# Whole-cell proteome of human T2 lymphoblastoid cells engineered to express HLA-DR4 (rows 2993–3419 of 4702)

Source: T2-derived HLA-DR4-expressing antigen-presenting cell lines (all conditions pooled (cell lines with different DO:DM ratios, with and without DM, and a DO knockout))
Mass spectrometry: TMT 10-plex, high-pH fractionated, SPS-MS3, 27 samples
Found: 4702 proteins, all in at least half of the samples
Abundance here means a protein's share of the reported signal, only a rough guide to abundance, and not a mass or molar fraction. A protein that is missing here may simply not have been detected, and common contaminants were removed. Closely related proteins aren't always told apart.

| rank | gene | abundance (ppm) | detected in |
| --- | --- | --- | --- |
| 2993 | PITPNM1 | 54 | 18/27 |
| 2994 | RAC2 | 54 | 27/27 |
| 2995 | HNRNPH2 | 53 | 27/27 |
| 2996 | DHCR24 | 53 | 27/27 |
| 2997 | UBE2S | 53 | 27/27 |
| 2998 | SARS2 | 53 | 18/27 |
| 2999 | B3KM95 | 53 | 27/27 |
| 3000 | SIAE | 53 | 27/27 |
| 3001 | RPS27L | 53 | 27/27 |
| 3002 | NFKBIE | 53 | 27/27 |
| 3003 | MED10 | 53 | 27/27 |
| 3004 | CHCHD4 | 53 | 27/27 |
| 3005 | TUBG1 | 53 | 18/27 |
| 3006 | BIN2 | 53 | 27/27 |
| 3007 | MCEE | 53 | 18/27 |
| 3008 | AP3S1 | 53 | 18/27 |
| 3009 | UBA7 | 53 | 27/27 |
| 3010 | PIN4 | 53 | 27/27 |
| 3011 | CIAO2B | 53 | 27/27 |
| 3012 | TFB2M | 53 | 18/27 |
| 3013 | SCAI | 53 | 27/27 |
| 3014 | Q7Z4X2 | 53 | 18/27 |
| 3015 | POLR1F | 53 | 27/27 |
| 3016 | B3GNT2 | 53 | 18/27 |
| 3017 | TMED9 | 52 | 27/27 |
| 3018 | NDC1 | 52 | 27/27 |
| 3019 | HTATIP2 | 52 | 18/27 |
| 3020 | GIMAP8 | 52 | 18/27 |
| 3021 | DGUOK | 52 | 27/27 |
| 3022 | OXSM | 52 | 27/27 |
| 3023 | PRCP | 52 | 18/27 |
| 3024 | CHMP1B | 52 | 27/27 |
| 3025 | CDCA5 | 52 | 27/27 |
| 3026 | JAK1 | 52 | 27/27 |
| 3027 | B2R8N1 | 52 | 27/27 |
| 3028 | CBR1 | 52 | 18/27 |
| 3029 | COMMD2 | 52 | 27/27 |
| 3030 | ATAD3B | 52 | 27/27 |
| 3031 | KATNA1 | 52 | 27/27 |
| 3032 | TMEM30A | 52 | 27/27 |
| 3033 | NEDD1 | 52 | 27/27 |
| 3034 | SMAD4 | 52 | 27/27 |
| 3035 | CMTM3 | 52 | 27/27 |
| 3036 | UBE2J1 | 52 | 27/27 |
| 3037 | R3HDM1 | 52 | 18/27 |
| 3038 | PPT1 | 52 | 27/27 |
| 3039 | ARMC10 | 52 | 27/27 |
| 3040 | B4DSG5 | 52 | 18/27 |
| 3041 | PISD | 51 | 18/27 |
| 3042 | PRPF39 | 51 | 27/27 |
| 3043 | POLR2C | 51 | 27/27 |
| 3044 | POLR1B | 51 | 27/27 |
| 3045 | DGKA | 51 | 27/27 |
| 3046 | ARNT | 51 | 18/27 |
| 3047 | POLA1 | 51 | 27/27 |
| 3048 | TNLG8A | 51 | 27/27 |
| 3049 | B2RBB2 | 51 | 27/27 |
| 3050 | B2RB57 | 51 | 27/27 |
| 3051 | A8K0D4 | 51 | 27/27 |
| 3052 | UBE2E3 | 51 | 27/27 |
| 3053 | TBCC | 51 | 18/27 |
| 3054 | MED17 | 51 | 27/27 |
| 3055 | TOP3A | 51 | 18/27 |
| 3056 | SDHAF3 | 51 | 27/27 |
| 3057 | INTS2 | 51 | 18/27 |
| 3058 | SLC25A11 | 51 | 27/27 |
| 3059 | FCER2 | 51 | 27/27 |
| 3060 | DVL2 | 51 | 27/27 |
| 3061 | ARMC1 | 51 | 18/27 |
| 3062 | OTUD6B | 51 | 18/27 |
| 3063 | GNB2 | 51 | 27/27 |
| 3064 | BLVRA | 51 | 27/27 |
| 3065 | WIPF1 | 51 | 27/27 |
| 3066 | KHDC4 | 50 | 27/27 |
| 3067 | ABCC4 | 50 | 18/27 |
| 3068 | TSTD1 | 50 | 18/27 |
| 3069 | TM9SF2 | 50 | 27/27 |
| 3070 | AP1G2 | 50 | 18/27 |
| 3071 | DIAPH2 | 50 | 27/27 |
| 3072 | PPFIBP2 | 50 | 27/27 |
| 3073 | SNAPIN | 50 | 27/27 |
| 3074 | GLCCI1 | 50 | 27/27 |
| 3075 | TRIO | 50 | 27/27 |
| 3076 | ERCC1 | 50 | 27/27 |
| 3077 | B4E284 | 50 | 27/27 |
| 3078 | FLJ20643 | 50 | 18/27 |
| 3079 | ANKRD28 | 50 | 18/27 |
| 3080 | PPP2R5A | 50 | 27/27 |
| 3081 | ZNF316 | 50 | 18/27 |
| 3082 | TRUB1 | 50 | 27/27 |
| 3083 | RALGAPA1 | 50 | 18/27 |
| 3084 | INTS9 | 49 | 18/27 |
| 3085 | NCLN | 49 | 27/27 |
| 3086 | ARPP19 | 49 | 27/27 |
| 3087 | QKI | 49 | 27/27 |
| 3088 | STAM | 49 | 27/27 |
| 3089 | SEMA7A | 49 | 27/27 |
| 3090 | RNF169 | 49 | 27/27 |
| 3091 | SRP19 | 49 | 27/27 |
| 3092 | TK1 | 49 | 27/27 |
| 3093 | HAGH | 49 | 27/27 |
| 3094 | LACTB2 | 49 | 27/27 |
| 3095 | RAD54L2 | 49 | 27/27 |
| 3096 | TOX4 | 49 | 27/27 |
| 3097 | A8K6D4 | 49 | 18/27 |
| 3098 | NUDCD3 | 49 | 27/27 |
| 3099 | EXOC1 | 49 | 27/27 |
| 3100 | ANAPC1 | 49 | 18/27 |
| 3101 | MAPK3 | 49 | 18/27 |
| 3102 | EIF4ENIF1 | 49 | 18/27 |
| 3103 | A8K3S1 | 48 | 18/27 |
| 3104 | C16orf62 | 48 | 27/27 |
| 3105 | RAP1A | 48 | 18/27 |
| 3106 | BCKDHB | 48 | 18/27 |
| 3107 | PPP6R2 | 48 | 27/27 |
| 3108 | WDR5 | 48 | 18/27 |
| 3109 | TBC1D10A | 48 | 18/27 |
| 3110 | RMC1 | 48 | 27/27 |
| 3111 | SPCS3 | 48 | 27/27 |
| 3112 | CTSS | 48 | 27/27 |
| 3113 | PMVK | 48 | 27/27 |
| 3114 | VPS45 | 48 | 27/27 |
| 3115 | ELP5 | 48 | 18/27 |
| 3116 | FAF2 | 48 | 27/27 |
| 3117 | PKNOX1 | 48 | 18/27 |
| 3118 | THEMIS2 | 48 | 27/27 |
| 3119 | SLMAP | 48 | 27/27 |
| 3120 | A8KAK5 | 48 | 27/27 |
| 3121 | RALB | 48 | 27/27 |
| 3122 | CETN2 | 48 | 27/27 |
| 3123 | ARPC1A | 48 | 27/27 |
| 3124 | GADD45GIP1 | 48 | 27/27 |
| 3125 | ULK3 | 48 | 18/27 |
| 3126 | RRP9 | 48 | 27/27 |
| 3127 | NFYC | 48 | 18/27 |
| 3128 | CFAP20 | 47 | 27/27 |
| 3129 | AP3M1 | 47 | 27/27 |
| 3130 | ISY1 | 47 | 27/27 |
| 3131 | PAIP1 | 47 | 27/27 |
| 3132 | PNO1 | 47 | 27/27 |
| 3133 | RAB39B | 47 | 18/27 |
| 3134 | PHC3 | 47 | 18/27 |
| 3135 | MOV10 | 47 | 27/27 |
| 3136 | RAD18 | 47 | 27/27 |
| 3137 | DHODH | 47 | 27/27 |
| 3138 | RRAS2 | 47 | 27/27 |
| 3139 | CTSA | 47 | 18/27 |
| 3140 | COMMD6 | 47 | 27/27 |
| 3141 | EXOC3 | 47 | 27/27 |
| 3142 | RAI17 | 47 | 27/27 |
| 3143 | RABEP1 | 47 | 18/27 |
| 3144 | ZNF330 | 47 | 27/27 |
| 3145 | CTU1 | 47 | 27/27 |
| 3146 | NDUFB6 | 47 | 18/27 |
| 3147 | WARS2 | 47 | 27/27 |
| 3148 | MRPL55 | 47 | 27/27 |
| 3149 | CDK5 | 47 | 27/27 |
| 3150 | CLN5 | 47 | 27/27 |
| 3151 | CAMK2G | 47 | 18/27 |
| 3152 | EP400 | 47 | 27/27 |
| 3153 | TECPR1 | 47 | 18/27 |
| 3154 | B4DVM5 | 47 | 27/27 |
| 3155 | ANKZF1 | 47 | 18/27 |
| 3156 | A8KAH1 | 47 | 27/27 |
| 3157 | SCRIB | 47 | 27/27 |
| 3158 | TMEM165 | 47 | 27/27 |
| 3159 | TNFAIP3 | 47 | 27/27 |
| 3160 | HECTD1 | 46 | 18/27 |
| 3161 | MTX1 | 46 | 27/27 |
| 3162 | IBA57 | 46 | 27/27 |
| 3163 | hCG_2002731 | 46 | 27/27 |
| 3164 | CLEC16A | 46 | 27/27 |
| 3165 | CEP135 | 46 | 18/27 |
| 3166 | C11orf54 | 46 | 27/27 |
| 3167 | ITGAL | 46 | 27/27 |
| 3168 | HSDL2 | 46 | 27/27 |
| 3169 | USP22 | 46 | 27/27 |
| 3170 | GMFB | 46 | 27/27 |
| 3171 | PEX11B | 46 | 27/27 |
| 3172 | RCHY1 | 46 | 18/27 |
| 3173 | GNPAT | 46 | 27/27 |
| 3174 | EHBP1L1 | 46 | 18/27 |
| 3175 | MED16 | 46 | 27/27 |
| 3176 | TMEM192 | 46 | 18/27 |
| 3177 | TIMMDC1 | 46 | 27/27 |
| 3178 | PRPF38A | 46 | 18/27 |
| 3179 | CDK105 | 46 | 18/27 |
| 3180 | ZNRF2 | 46 | 27/27 |
| 3181 | B3KN49 | 46 | 27/27 |
| 3182 | DDA1 | 46 | 18/27 |
| 3183 | B2RE59 | 46 | 18/27 |
| 3184 | CASP6 | 46 | 18/27 |
| 3185 | MPST | 46 | 18/27 |
| 3186 | ARHGAP35 | 46 | 27/27 |
| 3187 | ZBTB7A | 46 | 27/27 |
| 3188 | DIP2B | 46 | 18/27 |
| 3189 | SELENOK | 46 | 18/27 |
| 3190 | ZNF622 | 46 | 27/27 |
| 3191 | C8orf33 | 46 | 27/27 |
| 3192 | FBRS | 46 | 18/27 |
| 3193 | PRIM1 | 46 | 27/27 |
| 3194 | AATF | 46 | 27/27 |
| 3195 | BAG1 | 46 | 27/27 |
| 3196 | H6QX63 | 46 | 27/27 |
| 3197 | SLC38A10 | 46 | 27/27 |
| 3198 | COLGALT1 | 46 | 18/27 |
| 3199 | ECHDC1 | 45 | 27/27 |
| 3200 | PRR14L | 45 | 18/27 |
| 3201 | NFAT5 | 45 | 27/27 |
| 3202 | STAM2 | 45 | 27/27 |
| 3203 | MAFG | 45 | 27/27 |
| 3204 | ACTR8 | 45 | 27/27 |
| 3205 | LRSAM1 | 45 | 18/27 |
| 3206 | PACS1 | 45 | 18/27 |
| 3207 | DENND1A | 45 | 27/27 |
| 3208 | ZFYVE26 | 45 | 18/27 |
| 3209 | WDR91 | 45 | 18/27 |
| 3210 | BUD23 | 45 | 27/27 |
| 3211 | ZBTB32 | 45 | 18/27 |
| 3212 | PBXIP1 | 45 | 27/27 |
| 3213 | ALDH5A1 | 45 | 27/27 |
| 3214 | PUM1 | 45 | 27/27 |
| 3215 | WASHC3 | 45 | 27/27 |
| 3216 | BICD2 | 45 | 18/27 |
| 3217 | SMARCAD1 | 45 | 27/27 |
| 3218 | CD63 | 45 | 27/27 |
| 3219 | A8KA76 | 45 | 18/27 |
| 3220 | B2RDT8 | 45 | 18/27 |
| 3221 | APBB1IP | 45 | 18/27 |
| 3222 | UBN1 | 45 | 27/27 |
| 3223 | GNPNAT1 | 45 | 18/27 |
| 3224 | CDK4 | 45 | 18/27 |
| 3225 | GBP5 | 45 | 27/27 |
| 3226 | UQCRH | 45 | 18/27 |
| 3227 | BAG4 | 45 | 18/27 |
| 3228 | TAF5 | 45 | 27/27 |
| 3229 | NCBP3 | 45 | 18/27 |
| 3230 | ATP5MJ | 45 | 27/27 |
| 3231 | A8K9G4 | 44 | 18/27 |
| 3232 | COG3 | 44 | 27/27 |
| 3233 | BRD3 | 44 | 27/27 |
| 3234 | CHCHD5 | 44 | 27/27 |
| 3235 | RPL5 | 44 | 27/27 |
| 3236 | B2R6S4 | 44 | 27/27 |
| 3237 | NPTN | 44 | 18/27 |
| 3238 | ZNF740 | 44 | 27/27 |
| 3239 | TTC9C | 44 | 27/27 |
| 3240 | B7Z6C9 | 44 | 27/27 |
| 3241 | NRBP1 | 44 | 18/27 |
| 3242 | BORCS6 | 44 | 27/27 |
| 3243 | VAV2 | 44 | 27/27 |
| 3244 | DHRS1 | 44 | 27/27 |
| 3245 | SSNA1 | 44 | 18/27 |
| 3246 | A8K1E1 | 44 | 27/27 |
| 3247 | H0YIV9 | 44 | 27/27 |
| 3248 | PPP6R1 | 44 | 18/27 |
| 3249 | TMX3 | 44 | 18/27 |
| 3250 | VKORC1 | 44 | 27/27 |
| 3251 | CRSP9 | 44 | 18/27 |
| 3252 | ATG2A | 44 | 18/27 |
| 3253 | YME1L1 | 44 | 27/27 |
| 3254 | POLR2G | 44 | 18/27 |
| 3255 | B2R7G6 | 44 | 18/27 |
| 3256 | HERC4 | 44 | 18/27 |
| 3257 | LUZP1 | 44 | 18/27 |
| 3258 | FAM50A | 44 | 27/27 |
| 3259 | A0A140VJK2 | 43 | 18/27 |
| 3260 | WDR48 | 43 | 27/27 |
| 3261 | BECN1 | 43 | 18/27 |
| 3262 | LSM12 | 43 | 27/27 |
| 3263 | KIF3B | 43 | 27/27 |
| 3264 | MPI | 43 | 27/27 |
| 3265 | URCC5 | 43 | 27/27 |
| 3266 | TADA3 | 43 | 27/27 |
| 3267 | YPEL5 | 43 | 18/27 |
| 3268 | VPS11 | 43 | 18/27 |
| 3269 | WDR44 | 43 | 27/27 |
| 3270 | CCDC43 | 43 | 18/27 |
| 3271 | ADPRS | 43 | 18/27 |
| 3272 | B2RDK3 | 43 | 18/27 |
| 3273 | CDK2AP1 | 43 | 27/27 |
| 3274 | CDK8 | 43 | 27/27 |
| 3275 | INTS5 | 43 | 27/27 |
| 3276 | ORC2L | 43 | 27/27 |
| 3277 | INTS7 | 43 | 27/27 |
| 3278 | TMCO1 | 43 | 27/27 |
| 3279 | RNF114 | 43 | 27/27 |
| 3280 | DNAJB12 | 43 | 27/27 |
| 3281 | A8K1E7 | 43 | 27/27 |
| 3282 | NAPRT | 43 | 27/27 |
| 3283 | PCF11 | 43 | 18/27 |
| 3284 | SSBP4 | 43 | 27/27 |
| 3285 | B4DZF5 | 43 | 27/27 |
| 3286 | AKAP17A | 43 | 18/27 |
| 3287 | BCL10 | 43 | 18/27 |
| 3288 | UQCC1 | 43 | 18/27 |
| 3289 | FBXL18 | 43 | 18/27 |
| 3290 | B3KSH8 | 42 | 27/27 |
| 3291 | CD58 | 42 | 18/27 |
| 3292 | NUDCD2 | 42 | 27/27 |
| 3293 | FADS1 | 42 | 18/27 |
| 3294 | TBC1D22B | 42 | 18/27 |
| 3295 | B3KME2 | 42 | 18/27 |
| 3296 | TDP2 | 42 | 27/27 |
| 3297 | GNG5 | 42 | 27/27 |
| 3298 | NUDT9 | 42 | 27/27 |
| 3299 | CCDC117 | 42 | 27/27 |
| 3300 | THOC7 | 42 | 27/27 |
| 3301 | CFLAR | 42 | 18/27 |
| 3302 | SLX9 | 42 | 27/27 |
| 3303 | hCG_16983 | 42 | 27/27 |
| 3304 | RAP80 | 42 | 27/27 |
| 3305 | AKT1 | 42 | 27/27 |
| 3306 | NCAPD3 | 42 | 27/27 |
| 3307 | C17orf62 | 42 | 27/27 |
| 3308 | UBXN4 | 42 | 27/27 |
| 3309 | HLA-DOA | 42 | 27/27 |
| 3310 | PURB | 42 | 18/27 |
| 3311 | DEPDC5 | 42 | 18/27 |
| 3312 | NCOR2 | 42 | 27/27 |
| 3313 | BCAP29 | 42 | 27/27 |
| 3314 | B7Z287 | 42 | 27/27 |
| 3315 | TAF9 | 42 | 18/27 |
| 3316 | PFKFB3 | 42 | 18/27 |
| 3317 | CCDC22 | 42 | 18/27 |
| 3318 | ATG9A | 42 | 27/27 |
| 3319 | TATDN1 | 42 | 27/27 |
| 3320 | COIL | 42 | 27/27 |
| 3321 | WRNIP1 | 42 | 27/27 |
| 3322 | B2RBJ7 | 41 | 27/27 |
| 3323 | SETD1A | 41 | 18/27 |
| 3324 | JAGN1 | 41 | 18/27 |
| 3325 | HSBP1 | 41 | 18/27 |
| 3326 | NFX1 | 41 | 18/27 |
| 3327 | MRM3 | 41 | 18/27 |
| 3328 | MSMO1 | 41 | 27/27 |
| 3329 | LAPTM5 | 41 | 18/27 |
| 3330 | CYTSA | 41 | 18/27 |
| 3331 | KIAA0528 | 41 | 27/27 |
| 3332 | A8K4K9 | 41 | 27/27 |
| 3333 | MCUR1 | 41 | 18/27 |
| 3334 | HDAC3 | 41 | 18/27 |
| 3335 | CENPV | 41 | 18/27 |
| 3336 | LRRC8D | 41 | 18/27 |
| 3337 | GPAA1 | 41 | 27/27 |
| 3338 | CENPH | 41 | 27/27 |
| 3339 | SESN2 | 41 | 27/27 |
| 3340 | B4DIS6 | 41 | 18/27 |
| 3341 | USP34 | 41 | 18/27 |
| 3342 | TRAPPC4 | 41 | 18/27 |
| 3343 | HIKESHI | 41 | 27/27 |
| 3344 | RABGEF1 | 41 | 18/27 |
| 3345 | MAVS | 41 | 18/27 |
| 3346 | PLEKHM2 | 41 | 18/27 |
| 3347 | TSC1 | 41 | 18/27 |
| 3348 | FLJ23436 | 41 | 27/27 |
| 3349 | tmp_locus_9 | 41 | 27/27 |
| 3350 | ZFYVE19 | 41 | 18/27 |
| 3351 | RIC8A | 41 | 18/27 |
| 3352 | COQ3 | 41 | 18/27 |
| 3353 | CTTNBP2NL | 41 | 18/27 |
| 3354 | BPNT2 | 41 | 18/27 |
| 3355 | SGPP1 | 41 | 27/27 |
| 3356 | WDR76 | 41 | 18/27 |
| 3357 | RBBP9 | 41 | 27/27 |
| 3358 | GPR183 | 41 | 18/27 |
| 3359 | HPS6 | 40 | 18/27 |
| 3360 | NCKIPSD | 40 | 18/27 |
| 3361 | MAP3K20 | 40 | 18/27 |
| 3362 | MGST1 | 40 | 27/27 |
| 3363 | NELFE | 40 | 18/27 |
| 3364 | RRAGC | 40 | 18/27 |
| 3365 | ATP2C1 | 40 | 18/27 |
| 3366 | AVEN | 40 | 27/27 |
| 3367 | SLBP | 40 | 27/27 |
| 3368 | GRSF1 | 40 | 27/27 |
| 3369 | H1-2 | 40 | 18/27 |
| 3370 | KDM5A | 40 | 27/27 |
| 3371 | PKMYT1 | 40 | 18/27 |
| 3372 | TOMM5 | 40 | 27/27 |
| 3373 | WDR74 | 40 | 18/27 |
| 3374 | SR-A1 | 40 | 18/27 |
| 3375 | ANO6 | 40 | 18/27 |
| 3376 | RALBP1 | 40 | 27/27 |
| 3377 | HCCS | 40 | 27/27 |
| 3378 | IFNGR1 | 40 | 18/27 |
| 3379 | SLC44A1 | 40 | 18/27 |
| 3380 | LARP4 | 40 | 18/27 |
| 3381 | RRAGA | 40 | 18/27 |
| 3382 | ISG20L2 | 40 | 27/27 |
| 3383 | METTL15 | 40 | 18/27 |
| 3384 | XRN1 | 40 | 18/27 |
| 3385 | NRDE2 | 40 | 27/27 |
| 3386 | NEDD4 | 40 | 18/27 |
| 3387 | A8KAL2 | 40 | 27/27 |
| 3388 | SSU72 | 40 | 27/27 |
| 3389 | CHMP1A | 40 | 27/27 |
| 3390 | APOL3 | 40 | 27/27 |
| 3391 | ZNF143 | 40 | 27/27 |
| 3392 | DOT1L | 40 | 18/27 |
| 3393 | MRP63 | 40 | 27/27 |
| 3394 | NSMCE4A | 40 | 27/27 |
| 3395 | ATG5 | 40 | 18/27 |
| 3396 | GLE1 | 40 | 18/27 |
| 3397 | C12orf45 | 40 | 18/27 |
| 3398 | COASY | 39 | 27/27 |
| 3399 | BEND3 | 39 | 27/27 |
| 3400 | PATL1 | 39 | 27/27 |
| 3401 | RPF2 | 39 | 18/27 |
| 3402 | B7Z2F5 | 39 | 18/27 |
| 3403 | BORCS5 | 39 | 27/27 |
| 3404 | A0A140VK72 | 39 | 18/27 |
| 3405 | MRPL50 | 39 | 27/27 |
| 3406 | MIA2 | 39 | 27/27 |
| 3407 | MARK2 | 39 | 27/27 |
| 3408 | HUS1 | 39 | 18/27 |
| 3409 | KCMF1 | 39 | 27/27 |
| 3410 | NUDT16L1 | 39 | 27/27 |
| 3411 | DCK | 39 | 27/27 |
| 3412 | PMS1 | 39 | 27/27 |
| 3413 | TMED8 | 39 | 27/27 |
| 3414 | NT5DC2 | 39 | 18/27 |
| 3415 | CASP10 | 39 | 18/27 |
| 3416 | SELL | 39 | 18/27 |
| 3417 | A8K3Y5 | 39 | 18/27 |
| 3418 | ARFIP1 | 39 | 27/27 |
| 3419 | SPAST | 39 | 27/27 |